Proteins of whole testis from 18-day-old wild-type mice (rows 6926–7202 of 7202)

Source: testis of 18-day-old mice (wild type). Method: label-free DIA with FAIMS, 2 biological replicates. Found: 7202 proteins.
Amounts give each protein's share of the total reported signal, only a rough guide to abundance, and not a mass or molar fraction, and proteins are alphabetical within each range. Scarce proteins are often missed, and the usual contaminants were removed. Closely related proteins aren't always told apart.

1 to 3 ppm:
{"gene": "Abl1", "protein_id": "P00520", "protein_name": "Tyrosine-protein kinase ABL1"}
{"gene": "Abraxas1", "protein_id": "Q8BPZ8", "protein_name": "BRCA1-A complex subunit Abraxas 1"}
{"gene": "Adcy7", "protein_id": "P51829", "protein_name": "Adenylate cyclase type 7"}
{"gene": "Aebp2", "protein_id": "Q9Z248", "protein_name": "Zinc finger protein AEBP2"}
{"gene": "Ago3", "protein_id": "Q8CJF9", "protein_name": "Protein argonaute-3"}
{"gene": "Ahi1", "protein_id": "Q8K3E5", "protein_name": "Jouberin"}
{"gene": "Ak7", "protein_id": "Q9D2H2", "protein_name": "Adenylate kinase 7"}
{"gene": "Alg13", "protein_id": "Q9D8C3", "protein_name": "UDP-N-acetylglucosamine transferase subunit ALG13"}
{"gene": "Ambra1", "protein_id": "A2AH22", "protein_name": "Activating molecule in BECN1-regulated autophagy protein 1"}
{"gene": "Ammecr1l", "protein_id": "Q8JZZ6", "protein_name": "AMMECR1-like protein"}
{"gene": "Ankrd49", "protein_id": "Q8VE42", "protein_name": "Ankyrin repeat domain-containing protein 49"}
{"gene": "Ankrd52", "protein_id": "Q8BTI7", "protein_name": "Serine/threonine-protein phosphatase 6 regulatory ankyrin repeat subunit C"}
{"gene": "Antxr1", "protein_id": "Q9CZ52", "protein_name": "Anthrax toxin receptor 1"}
{"gene": "Arap2", "protein_id": "Q8BZ05", "protein_name": "Arf-GAP with Rho-GAP domain, ANK repeat and PH domain-containing protein 2"}
{"gene": "Armc5", "protein_id": "Q5EBP3", "protein_name": "Armadillo repeat-containing protein 5"}
{"gene": "Asb3", "protein_id": "Q9WV72", "protein_name": "Ankyrin repeat and SOCS box protein 3"}
{"gene": "Aspm", "protein_id": "Q8CJ27", "protein_name": "Abnormal spindle-like microcephaly-associated protein homolog"}
{"gene": "Atad5", "protein_id": "Q4QY64", "protein_name": "ATPase family AAA domain-containing protein 5"}
{"gene": "Atg4c", "protein_id": "Q811C2", "protein_name": "Cysteine protease ATG4C"}
{"gene": "Atrip", "protein_id": "Q8BMG1", "protein_name": "ATR-interacting protein"}
{"gene": "B9d2", "protein_id": "Q3UK10", "protein_name": "B9 domain-containing protein 2"}
{"gene": "Bad", "protein_id": "Q61337", "protein_name": "Bcl2-associated agonist of cell death"}
{"gene": "Bmal1", "protein_id": "Q9WTL8", "protein_name": "Basic helix-loop-helix ARNT-like protein 1"}
{"gene": "Bmpr2", "protein_id": "O35607", "protein_name": "Bone morphogenetic protein receptor type-2"}
{"gene": "Bola3", "protein_id": "Q8CEI1", "protein_name": "BolA-like protein 3"}
{"gene": "Brip1", "protein_id": "Q5SXJ3", "protein_name": "Fanconi anemia group J protein homolog"}
{"gene": "Brpf3", "protein_id": "B2KF05", "protein_name": "Bromodomain and PHD finger-containing protein 3"}
{"gene": "Bst2", "protein_id": "Q8R2Q8", "protein_name": "Bone marrow stromal antigen 2"}
{"gene": "Cav2", "protein_id": "Q9WVC3", "protein_name": "Caveolin-2"}
{"gene": "Ccdc141", "protein_id": "E9Q8Q6", "protein_name": "Coiled-coil domain-containing protein 141"}
{"gene": "Ccnt2", "protein_id": "Q7TQK0", "protein_name": "Cyclin-T2"}
{"gene": "Cenpk", "protein_id": "Q9ESN5", "protein_name": "Centromere protein K"}
{"gene": "Cfp", "protein_id": "P11680", "protein_name": "Properdin"}
{"gene": "Clip4", "protein_id": "Q8CI96", "protein_name": "CAP-Gly domain-containing linker protein 4"}
{"gene": "Corin", "protein_id": "Q9Z319", "protein_name": "Atrial natriuretic peptide-converting enzyme"}
{"gene": "Cpeb2", "protein_id": "Q812E0", "protein_name": "Cytoplasmic polyadenylation element-binding protein 2"}
{"gene": "Cpeb4", "protein_id": "Q7TN98", "protein_name": "Cytoplasmic polyadenylation element-binding protein 4"}
{"gene": "Cpt1b", "protein_id": "Q924X2", "protein_name": "Carnitine O-palmitoyltransferase 1, muscle isoform"}
{"gene": "Cry2", "protein_id": "Q9R194", "protein_name": "Cryptochrome-2"}
{"gene": "Ctif", "protein_id": "Q6PEE2", "protein_name": "CBP80/20-dependent translation initiation factor"}
{"gene": "Cytip", "protein_id": "Q91VY6", "protein_name": "Cytohesin-interacting protein"}
{"gene": "Dennd4a", "protein_id": "E9Q8V6", "protein_name": "DENN/MADD domain containing 4A"}
{"gene": "Deptor", "protein_id": "Q570Y9", "protein_name": "DEP domain-containing mTOR-interacting protein"}
{"gene": "Dock2", "protein_id": "Q8C3J5", "protein_name": "Dedicator of cytokinesis protein 2"}
{"gene": "Dpp9", "protein_id": "Q8BVG4", "protein_name": "Dipeptidyl peptidase 9"}
{"gene": "DSCC1", "protein_id": "Q14AI0", "protein_name": "Sister chromatid cohesion protein DCC1"}
{"gene": "Dsp", "protein_id": "E9Q557", "protein_name": "Desmoplakin"}
{"gene": "Dus1l", "protein_id": "Q8C2P3", "protein_name": "tRNA-dihydrouridine(16/17) synthase [NAD(P)(+)]-like"}
{"gene": "Edem2", "protein_id": "Q8BJT9", "protein_name": "ER degradation-enhancing alpha-mannosidase-like protein 2"}
{"gene": "Entpd4", "protein_id": "Q9DBT4", "protein_name": "Ectonucleoside triphosphate diphosphohydrolase 4"}
{"gene": "Erf", "protein_id": "P70459", "protein_name": "ETS domain-containing transcription factor ERF"}
{"gene": "Ezh2", "protein_id": "Q61188", "protein_name": "Histone-lysine N-methyltransferase EZH2"}
{"gene": "Fam174a", "protein_id": "Q9D3L0", "protein_name": "Membrane protein FAM174A"}
{"gene": "Fank1", "protein_id": "Q9DAM9", "protein_name": "Fibronectin type 3 and ankyrin repeat domains 1 protein"}
{"gene": "Fbrs", "protein_id": "Q8R089", "protein_name": "Probable fibrosin-1"}
{"gene": "Fbxo47", "protein_id": "A2A6H3", "protein_name": "F-box only protein 47"}
{"gene": "Fcf1", "protein_id": "Q9CTH6", "protein_name": "rRNA-processing protein FCF1 homolog"}
{"gene": "Fdxacb1", "protein_id": "Q3UY23", "protein_name": "Ferredoxin-fold anticodon-binding domain-containing protein 1 homolog"}
{"gene": "Fermt3", "protein_id": "Q8K1B8", "protein_name": "Fermitin family homolog 3"}
{"gene": "Flcn", "protein_id": "Q8QZS3", "protein_name": "Folliculin"}
{"gene": "Flywch1", "protein_id": "Q8CI03", "protein_name": "FLYWCH-type zinc finger-containing protein 1"}
{"gene": "Fmo5", "protein_id": "P97872", "protein_name": "Flavin-containing monooxygenase 5"}
{"gene": "Fstl3", "protein_id": "Q9EQC7", "protein_name": "Follistatin-related protein 3"}
{"gene": "Gabpb1", "protein_id": "Q00420", "protein_name": "GA-binding protein subunit beta-1"}
{"gene": "Garem1", "protein_id": "Q3UFT3", "protein_name": "GRB2-associated and regulator of MAPK protein"}
{"gene": "Gatad1", "protein_id": "Q920S3", "protein_name": "GATA zinc finger domain-containing protein 1"}
{"gene": "Gbp1", "protein_id": "Q01514", "protein_name": "Guanylate-binding protein 1"}
{"gene": "Gimap4", "protein_id": "Q99JY3", "protein_name": "GTPase IMAP family member 4"}
{"gene": "Gk2", "protein_id": "Q9WU65", "protein_name": "Glycerol kinase 2"}
{"gene": "Gm56451", "protein_id": "A0A338P6I9", "protein_name": "Predicted gene, 56451"}
{"gene": "H2-Q10", "protein_id": "P01898", "protein_name": "H-2 class I histocompatibility antigen, Q10 alpha chain"}
{"gene": "Hddc3", "protein_id": "Q9D114", "protein_name": "Guanosine-3',5'-bis(diphosphate) 3'-pyrophosphohydrolase MESH1"}
{"gene": "Heg1", "protein_id": "E9Q7X6", "protein_name": "Protein HEG homolog 1"}
{"gene": "Hexd", "protein_id": "Q3U4H6", "protein_name": "Hexosaminidase D"}
{"gene": "Hkdc1", "protein_id": "Q91W97", "protein_name": "Hexokinase HKDC1"}
{"gene": "Hps1", "protein_id": "O08983", "protein_name": "BLOC-3 complex member HPS1"}
{"gene": "Ifi204", "protein_id": "P0DOV2", "protein_name": "Interferon-activable protein 204"}
{"gene": "Ift80", "protein_id": "Q8K057", "protein_name": "Intraflagellar transport protein 80 homolog"}
{"gene": "Inf2", "protein_id": "Q0GNC1", "protein_name": "Inverted formin-2"}
{"gene": "Irag1", "protein_id": "Q9WUX5", "protein_name": "Inositol 1,4,5-triphosphate receptor associated 1"}
{"gene": "Kash5", "protein_id": "Q80VJ8", "protein_name": "Protein KASH5"}
{"gene": "Kat2b", "protein_id": "Q9JHD1", "protein_name": "Histone acetyltransferase KAT2B"}
{"gene": "Kcnh2", "protein_id": "O35219", "protein_name": "Voltage-gated inwardly rectifying potassium channel KCNH2"}
{"gene": "Kctd10", "protein_id": "Q922M3", "protein_name": "BTB/POZ domain-containing adapter for CUL3-mediated RhoA degradation protein 3"}
{"gene": "Kif13a", "protein_id": "Q9EQW7", "protein_name": "Kinesin-like protein KIF13A"}
{"gene": "Kif14", "protein_id": "L0N7N1", "protein_name": "Kinesin-like protein KIF14"}
{"gene": "Kif20b", "protein_id": "Q80WE4", "protein_name": "Kinesin-like protein KIF20B"}
{"gene": "Kif5a", "protein_id": "P33175", "protein_name": "Kinesin heavy chain isoform 5A"}
{"gene": "Klhdc10", "protein_id": "Q6PAR0", "protein_name": "Kelch domain-containing protein 10"}
{"gene": "Klhl7", "protein_id": "Q8BUL5", "protein_name": "Kelch-like protein 7"}
{"gene": "Limd1", "protein_id": "Q9QXD8", "protein_name": "LIM domain-containing protein 1"}
{"gene": "Lin9", "protein_id": "Q8C735", "protein_name": "Protein lin-9 homolog"}
{"gene": "Llph", "protein_id": "Q9D945", "protein_name": "Protein LLP homolog"}
{"gene": "Lmbrd2", "protein_id": "Q8C561", "protein_name": "G-protein coupled receptor-associated protein LMBRD2"}
{"gene": "Lrr1", "protein_id": "D3YY91", "protein_name": "Leucine-rich repeat protein 1"}
{"gene": "Lrrc46", "protein_id": "Q9DAP0", "protein_name": "Leucine-rich repeat-containing protein 46"}
{"gene": "Ltbp1", "protein_id": "Q8CG19", "protein_name": "Latent-transforming growth factor beta-binding protein 1"}
{"gene": "Magi3", "protein_id": "Q9EQJ9", "protein_name": "Membrane-associated guanylate kinase, WW and PDZ domain-containing protein 3"}
{"gene": "Man1a1", "protein_id": "P45700", "protein_name": "Mannosyl-oligosaccharide 1,2-alpha-mannosidase IA"}
{"gene": "Mapkapk3", "protein_id": "Q3UMW7", "protein_name": "MAP kinase-activated protein kinase 3"}
{"gene": "Maz", "protein_id": "P56671", "protein_name": "Myc-associated zinc finger protein"}
{"gene": "Mb21d2", "protein_id": "Q8C525", "protein_name": "Nucleotidyltransferase MB21D2"}
{"gene": "Mcu", "protein_id": "Q3UMR5", "protein_name": "Calcium uniporter protein, mitochondrial"}
{"gene": "Med15", "protein_id": "Q924H2", "protein_name": "Mediator of RNA polymerase II transcription subunit 15"}
{"gene": "Mei4", "protein_id": "Q8BRM6", "protein_name": "Meiosis-specific protein MEI4"}
{"gene": "Metap1d", "protein_id": "Q9CPW9", "protein_name": "Methionine aminopeptidase 1D, mitochondrial"}
{"gene": "Mgmt", "protein_id": "P26187", "protein_name": "Methylated-DNA--protein-cysteine methyltransferase"}
{"gene": "Mlxip", "protein_id": "Q2VPU4", "protein_name": "MLX-interacting protein"}
{"gene": "Mpp7", "protein_id": "Q8BVD5", "protein_name": "MAGUK p55 subfamily member 7"}
{"gene": "Mrgbp", "protein_id": "Q9DAT2", "protein_name": "MRG/MORF4L-binding protein"}
{"gene": "Mtg2", "protein_id": "A2AFK4", "protein_name": "Mitochondrial ribosome associated GTPase 2"}
{"gene": "Ncf2", "protein_id": "O70145", "protein_name": "Neutrophil cytosol factor 2"}
{"gene": "Ncf4", "protein_id": "P97369", "protein_name": "Neutrophil cytosol factor 4"}
{"gene": "Nectin3", "protein_id": "Q9JLB9", "protein_name": "Nectin-3"}
{"gene": "Nhlrc3", "protein_id": "Q8CCH2", "protein_name": "NHL repeat-containing protein 3"}
{"gene": "Nphp4", "protein_id": "P59240", "protein_name": "Nephrocystin-4"}
{"gene": "Nudt18", "protein_id": "Q3U2V3", "protein_name": "8-oxo-dGDP phosphatase NUDT18"}
{"gene": "Oasl2", "protein_id": "Q9Z2F2", "protein_name": "2'-5'-oligoadenylate synthase-like protein 2"}
{"gene": "Odf2", "protein_id": "A3KGV1", "protein_name": "Outer dense fiber protein 2"}
{"gene": "Olfml2b", "protein_id": "Q3V1G4", "protein_name": "Olfactomedin-like protein 2B"}
{"gene": "Pak6", "protein_id": "Q3ULB5", "protein_name": "Serine/threonine-protein kinase PAK 6"}
{"gene": "Pan3", "protein_id": "Q640Q5", "protein_name": "PAN2-PAN3 deadenylation complex subunit Pan3"}
{"gene": "Pde5a", "protein_id": "Q8CG03", "protein_name": "cGMP-specific 3',5'-cyclic phosphodiesterase"}
{"gene": "Pecam1", "protein_id": "Q08481", "protein_name": "Platelet endothelial cell adhesion molecule"}
{"gene": "Pinx1", "protein_id": "Q9CZX5", "protein_name": "PIN2/TERF1-interacting telomerase inhibitor 1"}
{"gene": "Pip5k1b", "protein_id": "P70181", "protein_name": "Phosphatidylinositol 4-phosphate 5-kinase type-1 beta"}
{"gene": "Plat", "protein_id": "P11214", "protein_name": "Tissue-type plasminogen activator"}
{"gene": "Plek", "protein_id": "Q9JHK5", "protein_name": "Pleckstrin"}
{"gene": "Plekhh2", "protein_id": "Q8C115", "protein_name": "Pleckstrin homology domain-containing family H member 2"}
{"gene": "Pole2", "protein_id": "O54956", "protein_name": "DNA polymerase epsilon subunit 2"}
{"gene": "Polrmt", "protein_id": "Q8BKF1", "protein_name": "DNA-directed RNA polymerase, mitochondrial"}
{"gene": "Pomt2", "protein_id": "Q8BGQ4", "protein_name": "Protein O-mannosyl-transferase 2"}
{"gene": "Ppp1r35", "protein_id": "Q9D8C8", "protein_name": "Protein phosphatase 1 regulatory subunit 35"}
{"gene": "Ppp2r5b", "protein_id": "Q6PD28", "protein_name": "Serine/threonine-protein phosphatase 2A 56 kDa regulatory subunit beta isoform"}
{"gene": "Pros1", "protein_id": "Q08761", "protein_name": "Vitamin K-dependent protein S"}
{"gene": "Q80X32", "protein_id": "Q80X32", "protein_name": "UPF0461 protein C5orf24 homolog"}
{"gene": "R3hdm2", "protein_id": "Q80TM6", "protein_name": "R3H domain-containing protein 2"}
{"gene": "Rbl2", "protein_id": "Q64700", "protein_name": "Retinoblastoma-like protein 2"}
{"gene": "Rchy1", "protein_id": "Q9CR50", "protein_name": "RING finger and CHY zinc finger domain-containing protein 1"}
{"gene": "Rftn1", "protein_id": "Q6A0D4", "protein_name": "Raftlin"}
{"gene": "Rfxap", "protein_id": "Q8VCG9", "protein_name": "Regulatory factor X-associated protein"}
{"gene": "Riok1", "protein_id": "Q922Q2", "protein_name": "Serine/threonine-protein kinase RIO1"}
{"gene": "Rnf121", "protein_id": "Q8R1Z9", "protein_name": "E3 ubiquitin ligase Rnf121"}
{"gene": "Rpap2", "protein_id": "Q8VC34", "protein_name": "Putative RNA polymerase II subunit B1 CTD phosphatase Rpap2"}
{"gene": "Sacs", "protein_id": "Q9JLC8", "protein_name": "Sacsin"}
{"gene": "Sap30", "protein_id": "O88574", "protein_name": "Histone deacetylase complex subunit SAP30"}
{"gene": "Sh3bgr", "protein_id": "Q9WUZ7", "protein_name": "SH3 domain-binding glutamic acid-rich protein"}
{"gene": "Sh3tc2", "protein_id": "Q80VA5", "protein_name": "SH3 domain and tetratricopeptide repeat-containing protein 2"}
{"gene": "Sik2", "protein_id": "Q8CFH6", "protein_name": "Serine/threonine-protein kinase SIK2"}
{"gene": "Siva1", "protein_id": "O54926", "protein_name": "Apoptosis regulatory protein Siva"}
{"gene": "Slc20a2", "protein_id": "Q80UP8", "protein_name": "Sodium-dependent phosphate transporter 2"}
{"gene": "Slc24a3", "protein_id": "Q99PD7", "protein_name": "Sodium/potassium/calcium exchanger 3"}
{"gene": "Slc25a42", "protein_id": "Q8R0Y8", "protein_name": "Mitochondrial coenzyme A transporter SLC25A42"}
{"gene": "Slc26a11", "protein_id": "Q80ZD3", "protein_name": "Sodium-independent sulfate anion transporter"}
{"gene": "Slc45a4", "protein_id": "Q0P5V9", "protein_name": "Solute carrier family 45 member 4"}
{"gene": "Slc5a3", "protein_id": "Q9JKZ2", "protein_name": "Sodium/myo-inositol cotransporter"}
{"gene": "Slfn5", "protein_id": "Q8CBA2", "protein_name": "Schlafen family member 5"}
{"gene": "Sohlh2", "protein_id": "Q9D489", "protein_name": "Spermatogenesis- and oogenesis-specific basic helix-loop-helix-containing protein 2"}
{"gene": "Sox9", "protein_id": "Q04887", "protein_name": "Transcription factor SOX-9"}
{"gene": "Spag1", "protein_id": "Q80ZX8", "protein_name": "Sperm-associated antigen 1"}
{"gene": "Spdl1", "protein_id": "Q923A2", "protein_name": "Protein Spindly"}
{"gene": "Tbc1d31", "protein_id": "Q6NXY1", "protein_name": "TBC1 domain family member 31"}
{"gene": "Tcp11", "protein_id": "Q01755", "protein_name": "T-complex protein 11"}
{"gene": "Tctn2", "protein_id": "Q2MV57", "protein_name": "Tectonic-2"}
{"gene": "Tdrd3", "protein_id": "Q91W18", "protein_name": "Tudor domain-containing protein 3"}
{"gene": "Terb1", "protein_id": "Q8C0V1", "protein_name": "Telomere repeats-binding bouquet formation protein 1"}
{"gene": "Tes", "protein_id": "P47226", "protein_name": "Testin"}
{"gene": "Thbd", "protein_id": "P15306", "protein_name": "Thrombomodulin"}
{"gene": "Topaz1", "protein_id": "E5FYH1", "protein_name": "Protein TOPAZ1"}
{"gene": "Tpst1", "protein_id": "O70281", "protein_name": "Protein-tyrosine sulfotransferase 1"}
{"gene": "Trappc14", "protein_id": "Q3UTZ3", "protein_name": "Trafficking protein particle complex subunit 14"}
{"gene": "Trim35", "protein_id": "Q8C006", "protein_name": "E3 ubiquitin-protein ligase TRIM35"}
{"gene": "Trim59", "protein_id": "Q922Y2", "protein_name": "Tripartite motif-containing protein 59"}
{"gene": "Trnau1ap", "protein_id": "Q80VC6", "protein_name": "tRNA selenocysteine 1-associated protein 1"}
{"gene": "Tstd2", "protein_id": "Q3U269", "protein_name": "Thiosulfate sulfurtransferase/rhodanese-like domain-containing protein 2"}
{"gene": "Ttc28", "protein_id": "Q80XJ3", "protein_name": "Tetratricopeptide repeat protein 28"}
{"gene": "Ube3d", "protein_id": "Q8BX13", "protein_name": "E3 ubiquitin-protein ligase E3D"}
{"gene": "Unc13b", "protein_id": "Q9Z1N9", "protein_name": "Protein unc-13 homolog B"}
{"gene": "Usp25", "protein_id": "P57080", "protein_name": "Ubiquitin carboxyl-terminal hydrolase 25"}
{"gene": "Vezf1", "protein_id": "Q5SXC4", "protein_name": "Vascular endothelial zinc finger 1"}
{"gene": "Vezt", "protein_id": "Q3ZK22", "protein_name": "Vezatin"}
{"gene": "Vps54", "protein_id": "Q5SPW0", "protein_name": "Vacuolar protein sorting-associated protein 54"}
{"gene": "Wdr20", "protein_id": "Q3UWE6", "protein_name": "WD repeat domain 20"}
{"gene": "Wrap53", "protein_id": "Q8VC51", "protein_name": "Telomerase Cajal body protein 1"}
{"gene": "Yju2", "protein_id": "Q9D6J3", "protein_name": "Splicing factor YJU2"}
{"gene": "Zbtb2", "protein_id": "Q3V3W4", "protein_name": "Zinc finger and BTB domain containing 2"}
{"gene": "Zc3h6", "protein_id": "Q8BYK8", "protein_name": "Zinc finger CCCH domain-containing protein 6"}
{"gene": "Zdbf2", "protein_id": "Q5SS00", "protein_name": "DBF4-type zinc finger-containing protein 2 homolog"}
{"gene": "Zdhhc17", "protein_id": "Q80TN5", "protein_name": "Palmitoyltransferase ZDHHC17"}
{"gene": "Zfand3", "protein_id": "Q497H0", "protein_name": "AN1-type zinc finger protein 3"}
{"gene": "Zfpm1", "protein_id": "O35615", "protein_name": "Zinc finger protein ZFPM1"}
{"gene": "Zgrf1", "protein_id": "Q0VGT4", "protein_name": "5'-3' DNA helicase ZGRF1"}
{"gene": "Zmat1", "protein_id": "Q3V0C1", "protein_name": "Zinc finger matrin-type protein 1"}
{"gene": "Zmynd10", "protein_id": "Q99ML0", "protein_name": "Zinc finger MYND domain-containing protein 10"}
{"gene": "Znf24", "protein_id": "Q91VN1", "protein_name": "Zinc finger protein 24"}
{"gene": "Znf330", "protein_id": "Q922H9", "protein_name": "Zinc finger protein 330"}
{"gene": "Znf385b", "protein_id": "Q8BXJ8", "protein_name": "Zinc finger protein 385B"}
{"gene": "Znf48", "protein_id": "Q3US17", "protein_name": "Zinc finger protein 48"}
{"gene": "Znf592", "protein_id": "Q8BHZ4", "protein_name": "Zinc finger protein 592"}
{"gene": "Znf655", "protein_id": "Q9CZP3", "protein_name": "Zinc finger protein 655"}
{"gene": "Zrsr2/Zrsr2-ps1", "protein_id": "Q62377", "protein_name": "U2 small nuclear ribonucleoprotein auxiliary factor 35 kDa subunit-related protein 2"}

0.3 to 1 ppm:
{"gene": "Aggf1", "protein_id": "Q7TN31", "description": "Angiogenic factor with G patch and FHA domains 1"}
{"gene": "Ark2n", "protein_id": "Q8BH50", "description": "Protein ARK2N"}
{"gene": "Atp13a3", "protein_id": "Q5XF89", "description": "Polyamine-transporting ATPase 13A3"}
{"gene": "Bfar", "protein_id": "Q8R079", "description": "Bifunctional apoptosis regulator"}
{"gene": "Bmi1", "protein_id": "P25916", "description": "Polycomb complex protein BMI-1"}
{"gene": "C2cd2l", "protein_id": "Q80X80", "description": "Phospholipid transfer protein C2CD2L"}
{"gene": "Catspere", "protein_id": "P0DP43", "description": "Cation channel sperm-associated auxiliary subunit epsilon"}
{"gene": "Cdc7", "protein_id": "Q9Z0H0", "description": "Cell division cycle 7-related protein kinase"}
{"gene": "Cox10", "protein_id": "Q8CFY5", "description": "Protoheme IX farnesyltransferase, mitochondrial"}
{"gene": "Cox11", "protein_id": "Q6P8I6", "description": "Cytochrome c oxidase assembly protein COX11, mitochondrial"}
{"gene": "Dnaaf2", "protein_id": "Q8BPI1", "description": "Protein kintoun"}
{"gene": "Dvl3", "protein_id": "Q61062", "description": "Segment polarity protein dishevelled homolog DVL-3"}
{"gene": "Ehbp1l1", "protein_id": "Q99MS7", "description": "EH domain-binding protein 1-like protein 1"}
{"gene": "Foxj2", "protein_id": "Q9ES18", "description": "Forkhead box protein J2"}
{"gene": "Foxp1", "protein_id": "P58462", "description": "Forkhead box protein P1"}
{"gene": "Galnt3", "protein_id": "P70419", "description": "Polypeptide N-acetylgalactosaminyltransferase 3"}
{"gene": "Gbp9", "protein_id": "Q8BTS3", "description": "Guanylate-binding protein 9"}
{"gene": "Gk", "protein_id": "Q64516", "description": "Glycerol kinase"}
{"gene": "Golm1", "protein_id": "Q91XA2", "description": "Golgi membrane protein 1"}
{"gene": "Herpud1", "protein_id": "Q9JJK5", "description": "Homocysteine-responsive endoplasmic reticulum-resident ubiquitin-like domain member 1 protein"}
{"gene": "Hfe", "protein_id": "P70387", "description": "Hereditary hemochromatosis protein homolog"}
{"gene": "Ice2", "protein_id": "Q3UZ18", "description": "Little elongation complex subunit 2"}
{"gene": "Igfbp2", "protein_id": "P47877", "description": "Insulin-like growth factor-binding protein 2"}
{"gene": "Kbtbd7", "protein_id": "G5E8C2", "description": "Kelch repeat and BTB (POZ) domain containing 7"}
{"gene": "Lto1", "protein_id": "Q8CH62", "description": "Protein LTO1 homolog"}
{"gene": "Mfap5", "protein_id": "Q9QZJ6", "description": "Microfibrillar-associated protein 5"}
{"gene": "Mis18bp1", "protein_id": "Q80WQ8", "description": "Mis18-binding protein 1"}
{"gene": "Myh6", "protein_id": "Q02566", "description": "Myosin-6"}
{"gene": "Nos1ap", "protein_id": "Q9D3A8", "description": "Carboxyl-terminal PDZ ligand of neuronal nitric oxide synthase protein"}
{"gene": "Otud3", "protein_id": "B1AZ99", "description": "OTU domain-containing protein 3"}
{"gene": "Pabpc6", "protein_id": "Q9D4E6", "description": "Polyadenylate-binding protein"}
{"gene": "Pappa", "protein_id": "Q8R4K8", "description": "Pappalysin-1"}
{"gene": "Pawr", "protein_id": "Q925B0", "description": "PRKC apoptosis WT1 regulator protein"}
{"gene": "Pde4d", "protein_id": "Q01063", "description": "3',5'-cyclic-AMP phosphodiesterase 4D"}
{"gene": "Piga", "protein_id": "Q64323", "description": "Phosphatidylinositol N-acetylglucosaminyltransferase subunit A"}
{"gene": "Pkp4", "protein_id": "Q68FH0", "description": "Plakophilin-4"}
{"gene": "Pola1", "protein_id": "P33609", "description": "DNA polymerase alpha catalytic subunit"}
{"gene": "Ppm1e", "protein_id": "Q80TL0", "description": "Protein phosphatase 1E"}
{"gene": "Ppp3cc", "protein_id": "P48455", "description": "Serine/threonine-protein phosphatase 2B catalytic subunit gamma isoform"}
{"gene": "Qser1", "protein_id": "A0A338P6K9", "description": "Glutamine and serine-rich protein 1"}
{"gene": "R3hdm4", "protein_id": "Q4VBF2", "description": "R3H domain-containing protein 4"}
{"gene": "Rabl2", "protein_id": "E9Q9D5", "description": "Rab-like protein 2A"}
{"gene": "Rad51c", "protein_id": "Q924H5", "description": "DNA repair protein RAD51 homolog 3"}
{"gene": "Rbl1", "protein_id": "Q64701", "description": "Retinoblastoma-like protein 1"}
{"gene": "Rev3l", "protein_id": "Q61493", "description": "DNA polymerase zeta catalytic subunit"}
{"gene": "Rlf", "protein_id": "A2A7F4", "description": "Rearranged L-myc fusion sequence"}
{"gene": "Rtel1", "protein_id": "Q0VGM9", "description": "Regulator of telomere elongation helicase 1"}
{"gene": "Rttn", "protein_id": "Q8R4Y8", "description": "Rotatin"}
{"gene": "Sash1", "protein_id": "P59808", "description": "SAM and SH3 domain-containing protein 1"}
{"gene": "Sdk2", "protein_id": "Q6V4S5", "description": "Protein sidekick-2"}
{"gene": "Septin4", "protein_id": "P28661", "description": "Septin-4"}
{"gene": "Sh3bp4", "protein_id": "Q921I6", "description": "SH3 domain-binding protein 4"}
{"gene": "Shank3", "protein_id": "Q4ACU6", "description": "SH3 and multiple ankyrin repeat domains protein 3"}
{"gene": "Snrnp48", "protein_id": "Q9D361", "description": "U11/U12 small nuclear ribonucleoprotein 48 kDa protein"}
{"gene": "Styx", "protein_id": "Q60969", "description": "Serine/threonine/tyrosine-interacting protein"}
{"gene": "Tatdn2", "protein_id": "B7ZNL9", "description": "TatD DNase domain containing 2"}
{"gene": "Tex15", "protein_id": "F8VPN2", "description": "Testis-expressed protein 15"}
{"gene": "Trim16", "protein_id": "Q99PP9", "description": "Tripartite motif-containing protein 16"}
{"gene": "Ulk4", "protein_id": "Q3V129", "description": "Serine/threonine-protein kinase ULK4"}
{"gene": "Unc93b1", "protein_id": "Q8VCW4", "description": "Protein unc-93 homolog B1"}
{"gene": "Usp33", "protein_id": "Q8R5K2", "description": "Ubiquitin carboxyl-terminal hydrolase 33"}
{"gene": "Vdr", "protein_id": "P48281", "description": "Vitamin D3 receptor"}
{"gene": "Zfp809", "protein_id": "G3X9G7", "description": "Zinc finger protein 809"}
{"gene": "Zfy1", "protein_id": "P10925", "description": "Zinc finger Y-chromosomal protein 1"}
{"gene": "Znf668", "protein_id": "Q8K2R5", "description": "Zinc finger protein 668"}
{"gene": "Znf711", "protein_id": "A2ANX9", "description": "Zinc finger protein 711"}
{"gene": "Zscan21", "protein_id": "Q07231", "description": "Zinc finger and SCAN domain-containing protein 21"}

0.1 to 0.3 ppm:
{"gene_name": "Baz2b", "protein_id": "A2AUY4", "protein": "Bromodomain adjacent to zinc finger domain protein 2B"}
{"gene_name": "Cdyl2", "protein_id": "Q9D5D8", "protein": "Chromodomain Y-like protein 2"}
{"gene_name": "Itgb1bp1", "protein_id": "O35671", "protein": "Integrin beta-1-binding protein 1"}
{"gene_name": "Pdss1", "protein_id": "Q33DR2", "protein": "All trans-polyprenyl-diphosphate synthase PDSS1"}

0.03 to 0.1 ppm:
{"symbol": "Fbxl22", "accession": "Q8C7B6", "description": "F-box and leucine-rich protein 22"}
{"symbol": "Zbtb16", "accession": "Q3UQ17", "description": "Zinc finger and BTB domain containing 16"}

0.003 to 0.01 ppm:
{"gene": "Mrpl35", "accession": "Q9CQL6", "protein_name": "Large ribosomal subunit protein bL35m"}
{"gene": "Ranbp6", "accession": "Q8BIV3", "protein_name": "Ran-binding protein 6"}

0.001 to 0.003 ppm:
{"gene": "Pbx3", "accession": "O35317", "protein": "Pre-B-cell leukemia transcription factor 3"}